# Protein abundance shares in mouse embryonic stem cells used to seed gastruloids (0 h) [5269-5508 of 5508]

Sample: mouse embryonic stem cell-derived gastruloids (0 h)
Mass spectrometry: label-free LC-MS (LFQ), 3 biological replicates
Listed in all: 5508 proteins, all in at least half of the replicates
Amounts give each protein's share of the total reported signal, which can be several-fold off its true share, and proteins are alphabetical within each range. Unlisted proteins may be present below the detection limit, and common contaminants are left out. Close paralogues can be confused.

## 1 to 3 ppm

2010204K13Rik
2410002F23Rik
4930522L14Rik
Abcc5
Acad10
Acp2
Adat3
Adck1
Alkbh7
Alkbh8
Amotl2
Angel2
Ankrd10
Ap1g2
Arhgef40
Armcx3
Atp13a3
B3gnt7
Baz2b
Bcl10
Becn1
Bex4
Bora
Brca2
Brip1
C2cd5
Camk1/Camk1d
Camlg
Capn7
Casp7
Cc2d1a
Ccdc186
Ccnd1
Ccnl1
Cdc7
Cenpo
Cep68
Cers6
Chfr
Chkb
Ciao3
Clcc1
Cnnm3
Col4a2
Cox11
Cox18
Ctbs
Cyhr1
Dazl
Dcaf5
Dglucy
Dhrs7
Dip2a
Dync2i2
Dysf
Eml3
Eogt
Epn1
Ercc1
Ercc4
Eri3
Exog
Fam210a
Fars2
Fbxl12
Fbxo5
Fgd4
Fgfr1
Fig4
Fkbp6
Fzd7
Gatad1
Gcc1
Gde1
Gdpd1
Gdpgp1
Glb1
Glrx2
Golph3l
Gpatch11
Gpn2
Gpr107
Grtp1
Gstt3
Gtpbp8
Gulp1
Hsd17b7
Hsd17b8
Ift74
Irgq
Itgb5
Kank3
Kat14
Kat5
Kctd15
Kctd17
Klf13
Klhl12
Klhl7
Kmt2a
Knl1
Lamtor5
Lpar2
Lpgat1
Lrrc1
Lzts2
Maff
Magi1
Mapda
Mapkap1
Mars2
Med30
Mettl18
Mgmt
Mib1
Micos13
Mier1
mKIAA0930
Mrc2
Mrnip
Mtbp
Mtnap1
Mtnd5
Myrf
Nck2
Neurl4
Nr2c2ap
Nr3c1
Odr4
Ooep
Osbpl10
Pafah2
Pcgf1
Pdcd7
Pdpr
Pdzd8
Phka2
Pigu
Pik3r1/Pik3r3
Pitpnc1
Plekhg5
Plekhm1
Poc1a
Polr3k
Ppfibp2
Pramel30
Prkar2b
Proser1
Ptcd1
Pus3
Q91WD4, UPF0415 protein C7orf25 homolog
Q922M7, Ashwin
Q9D7E4, UPF0449 protein C19orf25 homolog
R3hcc1
Rab24
Rad51c
Rbmx
Rbsn
Rce1
Rem2
Rhbdf2
Rnf169
Rnpc3
Rpusd3
Rreb1
Sass6
Sdc4
Serinc1
Serpinb1a
Serpinb6c
Sgms1
Sh3gl2
Sh3kbp1
Shprh
Shroom3
Slc25a17
Slc25a25
Slc30a1
Slc30a5
Slc35e1
Slc43a2
Slc49a4
Slc7a1
Smad1
Smim20
Snta1
Snx16
Snx7
Spry4
Ssna1
Stard5
Svbp
Tacc1
Taf1d
Tap1
Tars3
Tbc1d5
Tcf7l1
Terf2
Tgif2
Ticrr
Tinf2
Tmcc3
Tmf1
Tpbg
Trmt11
Trpc4ap
Tsc1
Twnk
Twsg1
Tyw3
Tyw5
Ubac1
Ube2j2
Uimc1
Usp37
Vipas39
Wdr13
Wdr44
Wdr45
Wdr47
Wfs1
Ypel5
Zbtb9
Zcchc4
Zfand2b
Zfp646
Zfyve16
Zkscan3
Znf22
Znf592
Znf652
Znf654
Zranb3
Zscan26

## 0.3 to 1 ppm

Camkv
Clcn6
Itgb4
Ndor1
Wdsub1